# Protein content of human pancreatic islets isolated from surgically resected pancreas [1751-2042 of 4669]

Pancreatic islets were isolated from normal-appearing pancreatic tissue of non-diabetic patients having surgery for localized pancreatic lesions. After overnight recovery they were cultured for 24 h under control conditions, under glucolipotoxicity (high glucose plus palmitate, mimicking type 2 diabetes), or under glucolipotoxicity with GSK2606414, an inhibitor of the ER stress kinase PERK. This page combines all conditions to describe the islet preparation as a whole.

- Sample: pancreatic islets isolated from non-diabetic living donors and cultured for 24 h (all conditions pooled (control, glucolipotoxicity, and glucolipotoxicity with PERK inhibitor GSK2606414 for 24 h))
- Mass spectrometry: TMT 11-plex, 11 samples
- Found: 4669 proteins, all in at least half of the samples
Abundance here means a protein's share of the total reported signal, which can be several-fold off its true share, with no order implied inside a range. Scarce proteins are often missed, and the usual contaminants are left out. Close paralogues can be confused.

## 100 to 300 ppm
{"symbol": "AIMP2", "protein id": "Q13155"}
{"symbol": "ALDH1A3", "protein id": "P47895"}
{"symbol": "AOC3", "protein id": "Q16853"}
{"symbol": "AP2B1", "protein id": "P63010"}
{"symbol": "AP3M1", "protein id": "Q9Y2T2"}
{"symbol": "ARFGAP2", "protein id": "E9PN48"}
{"symbol": "ARHGEF1", "protein id": "A0A8V8TMH9"}
{"symbol": "ARHGEF7", "protein id": "A0A2R8YG42"}
{"symbol": "ASMTL", "protein id": "O95671"}
{"symbol": "ATP2A3", "protein id": "Q93084"}
{"symbol": "ATP5MF-PTCD1", "protein id": "G3V325"}
{"symbol": "ATP8B1", "protein id": "O43520"}
{"symbol": "ATXN10", "protein id": "Q9UBB4"}
{"symbol": "BCKDHB", "protein id": "P21953"}
{"symbol": "CBR4", "protein id": "Q8N4T8"}
{"symbol": "CCDC9", "protein id": "A0A2R8Y4Z8"}
{"symbol": "COG2", "protein id": "Q14746"}
{"symbol": "COMTD1", "protein id": "Q86VU5"}
{"symbol": "DARS2", "protein id": "Q6PI48"}
{"symbol": "DBI", "protein id": "B8ZWD1"}
{"symbol": "DNAJC7", "protein id": "A0A6I8PU73"}
{"symbol": "DPP9", "protein id": "Q86TI2"}
{"symbol": "ELMOD2", "protein id": "Q8IZ81"}
{"symbol": "ESRP1", "protein id": "Q6NXG1"}
{"symbol": "EXOC8", "protein id": "Q8IYI6"}
{"symbol": "GEMIN5", "protein id": "Q8TEQ6"}
{"symbol": "GNB1", "protein id": "P62873"}
{"symbol": "GPT2", "protein id": "Q8TD30"}
{"symbol": "HNRNPH1", "protein id": "G8JLB6"}
{"symbol": "IGHG1", "protein id": "P01857"}
{"symbol": "KIF2A", "protein id": "A0A6Q8PH57"}
{"symbol": "LSR", "protein id": "Q86X29"}
{"symbol": "MAFG", "protein id": "O15525"}
{"symbol": "MAPRE2", "protein id": "Q15555"}
{"symbol": "MCAM", "protein id": "P43121"}
{"symbol": "MRE11", "protein id": "P49959"}
{"symbol": "MYLK", "protein id": "A0A8I5KU53"}
{"symbol": "NARS2", "protein id": "A0A8Q3SIK4"}
{"symbol": "NCOA5", "protein id": "Q9HCD5"}
{"symbol": "NCSTN", "protein id": "Q92542"}
{"symbol": "NDUFA2", "protein id": "O43678"}
{"symbol": "NUDCD1", "protein id": "Q96RS6"}
{"symbol": "PDLIM7", "protein id": "Q9NR12"}
{"symbol": "PDXP", "protein id": "Q96GD0"}
{"symbol": "PFAS", "protein id": "O15067"}
{"symbol": "PRRC2C", "protein id": "Q9Y520"}
{"symbol": "PSMD7", "protein id": "P51665"}
{"symbol": "RAB18", "protein id": "Q9NP72"}
{"symbol": "RBM12", "protein id": "Q9NTZ6"}
{"symbol": "RBM47", "protein id": "A0AV96"}
{"symbol": "RCC2", "protein id": "Q9P258"}
{"symbol": "RPS4Y1", "protein id": "P22090"}
{"symbol": "SEPHS2", "protein id": "Q99611"}
{"symbol": "SERPINB9", "protein id": "P50453"}
{"symbol": "SIRT5", "protein id": "A0A7P0T915"}
{"symbol": "SNRNP40", "protein id": "Q96DI7"}
{"symbol": "SNX5", "protein id": "Q9Y5X3"}
{"symbol": "SP100", "protein id": "P23497"}
{"symbol": "STAU1", "protein id": "Q5JW30"}
{"symbol": "SULT1A4", "protein id": "A0A0A6YYL2"}
{"symbol": "TAP1", "protein id": "A0A8V8TM76"}
{"symbol": "TNS1", "protein id": "A0A2R8Y4T1"}
{"symbol": "TPP1", "protein id": "O14773"}
{"symbol": "TPPP", "protein id": "O94811"}
{"symbol": "VPS36", "protein id": "Q86VN1"}
{"symbol": "WDR44", "protein id": "Q5JSH3"}
{"symbol": "ZC3H15", "protein id": "Q8WU90"}
{"symbol": "ZRANB2", "protein id": "O95218"}

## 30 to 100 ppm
{"symbol": "A0A8I5KWQ7", "accession": "A0A8I5KWQ7"}
{"symbol": "ACAT2", "accession": "Q9BWD1"}
{"symbol": "ACSL1", "accession": "P33121"}
{"symbol": "ACSM3", "accession": "Q53FZ2"}
{"symbol": "ACSS3", "accession": "Q9H6R3"}
{"symbol": "ADAM10", "accession": "O14672"}
{"symbol": "ADO", "accession": "Q96SZ5"}
{"symbol": "AGA", "accession": "P20933"}
{"symbol": "AGPAT2", "accession": "O15120"}
{"symbol": "AKAP13", "accession": "Q12802"}
{"symbol": "ALG1", "accession": "Q9BT22"}
{"symbol": "ALG6", "accession": "Q9Y672"}
{"symbol": "AMPD2", "accession": "Q01433"}
{"symbol": "ANO10", "accession": "Q9NW15"}
{"symbol": "APCS", "accession": "P02743"}
{"symbol": "APOOL", "accession": "Q6UXV4"}
{"symbol": "ARFGEF2", "accession": "Q9Y6D5"}
{"symbol": "ARHGDIB", "accession": "P52566"}
{"symbol": "ATM", "accession": "Q13315"}
{"symbol": "ATP2C1", "accession": "B4E2Q0"}
{"symbol": "ATXN2L", "accession": "Q8WWM7"}
{"symbol": "B2M", "accession": "P61769"}
{"symbol": "BCAM", "accession": "P50895"}
{"symbol": "BCKDK", "accession": "O14874"}
{"symbol": "BCLAF1", "accession": "Q9NYF8"}
{"symbol": "BLMH", "accession": "Q13867"}
{"symbol": "CAB39", "accession": "Q9Y376"}
{"symbol": "CAMK2D", "accession": "A0A8V8TPJ8"}
{"symbol": "CBFB", "accession": "A0A494C0A9"}
{"symbol": "CBX1", "accession": "P83916"}
{"symbol": "CC2D1A", "accession": "Q6P1N0"}
{"symbol": "CCDC25", "accession": "Q86WR0"}
{"symbol": "CCDC91", "accession": "Q7Z6B0"}
{"symbol": "CD151", "accession": "P48509"}
{"symbol": "CDK6", "accession": "Q00534"}
{"symbol": "CENPV", "accession": "Q7Z7K6"}
{"symbol": "CIAPIN1", "accession": "Q6FI81"}
{"symbol": "CLIP2", "accession": "Q9UDT6"}
{"symbol": "CLYBL", "accession": "Q8N0X4"}
{"symbol": "CNPY3", "accession": "Q9BT09"}
{"symbol": "COQ6", "accession": "Q9Y2Z9"}
{"symbol": "COX7C", "accession": "P15954"}
{"symbol": "CPNE1", "accession": "B0QZ18"}
{"symbol": "CRELD2", "accession": "Q6UXH1"}
{"symbol": "CRYAB", "accession": "P02511"}
{"symbol": "CRYL1", "accession": "Q9Y2S2"}
{"symbol": "CTPS2", "accession": "Q9NRF8"}
{"symbol": "CTR9", "accession": "Q6PD62"}
{"symbol": "CTSH", "accession": "A0A7I2V3E8"}
{"symbol": "CYP20A1", "accession": "E9PHG5"}
{"symbol": "DAGLB", "accession": "Q8NCG7"}
{"symbol": "DAP3", "accession": "P51398"}
{"symbol": "DCAF1", "accession": "Q9Y4B6"}
{"symbol": "DDX50", "accession": "Q9BQ39"}
{"symbol": "DIS3", "accession": "Q9Y2L1"}
{"symbol": "DNAH5", "accession": "Q8TE73"}
{"symbol": "DNAJA3", "accession": "Q96EY1"}
{"symbol": "DNAJB12", "accession": "J3KPS0"}
{"symbol": "DNAJC25", "accession": "Q9H1X3"}
{"symbol": "DNM1L", "accession": "O00429"}
{"symbol": "DTNA", "accession": "A0A7P0TBH9"}
{"symbol": "E9PSI1", "accession": "E9PSI1"}
{"symbol": "ECI2", "accession": "O75521"}
{"symbol": "EDC4", "accession": "Q6P2E9"}
{"symbol": "EHHADH", "accession": "Q08426"}
{"symbol": "EIF1AX", "accession": "P47813"}
{"symbol": "EIF2B3", "accession": "Q9NR50"}
{"symbol": "ELOC", "accession": "Q15369"}
{"symbol": "EMC7", "accession": "Q9NPA0"}
{"symbol": "EMD", "accession": "P50402"}
{"symbol": "EML1", "accession": "A0A3B3IU69"}
{"symbol": "ENOPH1", "accession": "Q9UHY7"}
{"symbol": "EPS15L1", "accession": "Q9UBC2"}
{"symbol": "ERC1", "accession": "X6RLX0"}
{"symbol": "ESRP2", "accession": "Q9H6T0"}
{"symbol": "EXOC7", "accession": "Q9UPT5"}
{"symbol": "FAAH", "accession": "O00519"}
{"symbol": "FAF1", "accession": "Q9UNN5"}
{"symbol": "FAM136A", "accession": "E7EQY1"}
{"symbol": "FARP1", "accession": "Q9Y4F1"}
{"symbol": "FKBP15", "accession": "A0A8I5KX71"}
{"symbol": "FKBP1A", "accession": "P62942"}
{"symbol": "FN3KRP", "accession": "Q9HA64"}
{"symbol": "FXR1", "accession": "A0A8V8TMQ1"}
{"symbol": "GIT2", "accession": "Q14161"}
{"symbol": "GK", "accession": "A0A8I5KXY7"}
{"symbol": "GLRX3", "accession": "O76003"}
{"symbol": "GNAI3", "accession": "P08754"}
{"symbol": "GNE", "accession": "Q9Y223"}
{"symbol": "GPX1", "accession": "P07203"}
{"symbol": "HAAO", "accession": "P46952"}
{"symbol": "HACD3", "accession": "H3BS72"}
{"symbol": "HIBADH", "accession": "P31937"}
{"symbol": "HMGCS1", "accession": "Q01581"}
{"symbol": "HMOX2", "accession": "A0A087WT44"}
{"symbol": "HNRNPH3", "accession": "P31942"}
{"symbol": "HOOK2", "accession": "Q96ED9"}
{"symbol": "HPCAL1", "accession": "P37235"}
{"symbol": "HSPA13", "accession": "P48723"}
{"symbol": "HSPA4L", "accession": "O95757"}
{"symbol": "HYI", "accession": "F6UJY1"}
{"symbol": "IMPA1", "accession": "P29218"}
{"symbol": "ISCA2", "accession": "Q86U28"}
{"symbol": "IST1", "accession": "P53990"}
{"symbol": "KIAA2013", "accession": "Q8IYS2"}
{"symbol": "LPCAT2", "accession": "Q7L5N7"}
{"symbol": "LRRC40", "accession": "Q9H9A6"}
{"symbol": "LRRFIP2", "accession": "Q9Y608"}
{"symbol": "LZIC", "accession": "Q8WZA0"}
{"symbol": "MAGED2", "accession": "Q9UNF1"}
{"symbol": "MAGOHB", "accession": "Q96A72"}
{"symbol": "MAN2C1", "accession": "Q9NTJ4"}
{"symbol": "ME3", "accession": "Q16798"}
{"symbol": "MFN2", "accession": "A0A6Q8PFJ4"}
{"symbol": "MGAT2", "accession": "Q10469"}
{"symbol": "MGST3", "accession": "Q5VV89"}
{"symbol": "MMP14", "accession": "P50281"}
{"symbol": "MRPL19", "accession": "P49406"}
{"symbol": "MRPL22", "accession": "J3KQY1"}
{"symbol": "MRPS15", "accession": "P82914"}
{"symbol": "MRPS9", "accession": "P82933"}
{"symbol": "MTHFD1L", "accession": "B7ZM99"}
{"symbol": "MTPN", "accession": "P58546"}
{"symbol": "MYO1E", "accession": "Q12965"}
{"symbol": "NAA16", "accession": "Q6N069"}
{"symbol": "NAP1L1", "accession": "P55209"}
{"symbol": "NDUFAF2", "accession": "Q8N183"}
{"symbol": "NDUFB6", "accession": "O95139"}
{"symbol": "NDUFC2", "accession": "O95298"}
{"symbol": "NFXL1", "accession": "Q6ZNB6"}
{"symbol": "NIF3L1", "accession": "Q9GZT8"}
{"symbol": "NLN", "accession": "Q9BYT8"}
{"symbol": "NT5DC1", "accession": "Q5TFE4"}
{"symbol": "NUP50", "accession": "Q9UKX7"}
{"symbol": "OCLN", "accession": "A0A0G2JMZ8"}
{"symbol": "OSBPL9", "accession": "Q96SU4"}
{"symbol": "OXCT1", "accession": "P55809"}
{"symbol": "PACSIN3", "accession": "Q9UKS6"}
{"symbol": "PAPSS2", "accession": "O95340"}
{"symbol": "PDZK1", "accession": "Q5T2W1"}
{"symbol": "PHIP", "accession": "A0A8V8TQZ3"}
{"symbol": "PIGS", "accession": "Q96S52"}
{"symbol": "PIN1", "accession": "Q13526"}
{"symbol": "PIP4K2C", "accession": "Q8TBX8"}
{"symbol": "PLCD1", "accession": "P51178"}
{"symbol": "PLD1", "accession": "Q13393"}
{"symbol": "PLIN2", "accession": "Q99541"}
{"symbol": "PLOD2", "accession": "O00469"}
{"symbol": "PMVK", "accession": "Q15126"}
{"symbol": "PNN", "accession": "Q9H307"}
{"symbol": "PPP1R12A", "accession": "O14974"}
{"symbol": "PPP6R3", "accession": "Q5H9R7"}
{"symbol": "PRKAA1", "accession": "Q13131"}
{"symbol": "PRPF4", "accession": "O43172"}
{"symbol": "PRPF40A", "accession": "A0A7N4I394"}
{"symbol": "PSPC1", "accession": "Q8WXF1"}
{"symbol": "PTCD3", "accession": "Q96EY7"}
{"symbol": "PTGES3L-AARSD1", "accession": "B3KSP9"}
{"symbol": "PTMS", "accession": "P20962"}
{"symbol": "PYGL", "accession": "P06737"}
{"symbol": "QDPR", "accession": "P09417"}
{"symbol": "QPCTL", "accession": "Q9NXS2"}
{"symbol": "RAB21", "accession": "Q9UL25"}
{"symbol": "RAB27B", "accession": "O00194"}
{"symbol": "RAB5C", "accession": "P51148"}
{"symbol": "RABGAP1", "accession": "Q9Y3P9"}
{"symbol": "RALB", "accession": "P11234"}
{"symbol": "RARS2", "accession": "A0A8I5KP51"}
{"symbol": "RBM14", "accession": "Q96PK6"}
{"symbol": "RBM8A", "accession": "Q9Y5S9"}
{"symbol": "RCL1", "accession": "Q9Y2P8"}
{"symbol": "RDH14", "accession": "Q9HBH5"}
{"symbol": "RHEB", "accession": "Q15382"}
{"symbol": "RHPN2", "accession": "Q8IUC4"}
{"symbol": "RIDA", "accession": "P52758"}
{"symbol": "RIGI", "accession": "O95786"}
{"symbol": "RNF114", "accession": "Q9Y508"}
{"symbol": "RPL36A", "accession": "J3KQN4"}
{"symbol": "RRAS2", "accession": "P62070"}
{"symbol": "SAE1", "accession": "Q9UBE0"}
{"symbol": "SEPTIN11", "accession": "D6RER5"}
{"symbol": "SF1", "accession": "A0A7P0T9U7"}
{"symbol": "SH3GL1", "accession": "Q99961"}
{"symbol": "SLC12A7", "accession": "A0A0G2JNW7"}
{"symbol": "SLC4A4", "accession": "Q9Y6R1"}
{"symbol": "SMAD4", "accession": "Q13485"}
{"symbol": "SMARCA2", "accession": "P51531"}
{"symbol": "SMARCD2", "accession": "Q92925"}
{"symbol": "SMCHD1", "accession": "A6NHR9"}
{"symbol": "SNRPB2", "accession": "P08579"}
{"symbol": "SNX1", "accession": "Q13596"}
{"symbol": "SPRYD4", "accession": "Q8WW59"}
{"symbol": "SPTLC2", "accession": "O15270"}
{"symbol": "STAT3", "accession": "A0A7I2V3V0"}
{"symbol": "SUMO2", "accession": "P61956"}
{"symbol": "SUN1", "accession": "E9PHI4"}
{"symbol": "SUN2", "accession": "B0QY60"}
{"symbol": "SUOX", "accession": "P51687"}
{"symbol": "TARS2", "accession": "Q9BW92"}
{"symbol": "TATDN1", "accession": "E5RG17"}
{"symbol": "TBC1D24", "accession": "Q9ULP9"}
{"symbol": "TCEAL3", "accession": "Q969E4"}
{"symbol": "TFRC", "accession": "A0A8V8TLM6"}
{"symbol": "THOC1", "accession": "Q96FV9"}
{"symbol": "TIAL1", "accession": "Q01085"}
{"symbol": "TJP3", "accession": "O95049"}
{"symbol": "TM9SF3", "accession": "Q9HD45"}
{"symbol": "TMX3", "accession": "Q96JJ7"}
{"symbol": "TNKS1BP1", "accession": "Q9C0C2"}
{"symbol": "TRAPPC3", "accession": "A0A087WWM0"}
{"symbol": "TSPO", "accession": "P30536"}
{"symbol": "TUBB2A", "accession": "Q13885"}
{"symbol": "UBE3A", "accession": "Q05086"}
{"symbol": "UBLCP1", "accession": "Q8WVY7"}
{"symbol": "UFC1", "accession": "Q9Y3C8"}
{"symbol": "VAC14", "accession": "Q08AM6"}
{"symbol": "VPS53", "accession": "Q5VIR6"}
{"symbol": "VTN", "accession": "P04004"}
{"symbol": "WASF2", "accession": "Q9Y6W5"}
{"symbol": "WASHC4", "accession": "A0A087X256"}
{"symbol": "WBP2", "accession": "Q969T9"}
{"symbol": "WDR81", "accession": "Q562E7"}
{"symbol": "XRN1", "accession": "Q8IZH2"}
{"symbol": "ZNF207", "accession": "X6R4W8"}